**AaeL_AAEL010467 – AAEL010467-PA, Aedes aegypti [Q16SW8]**

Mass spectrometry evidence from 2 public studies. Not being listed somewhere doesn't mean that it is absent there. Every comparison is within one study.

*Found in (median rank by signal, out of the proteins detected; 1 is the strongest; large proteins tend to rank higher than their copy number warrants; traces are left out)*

- Aag-2 cells | no. 210 of 1400 (1 study)
- midgut | no. 320 of 2900 (1 study)
- Aag-2 cells (Aedes aegypti with Chikungunya virus) | no. 250 of 1300 (1 study)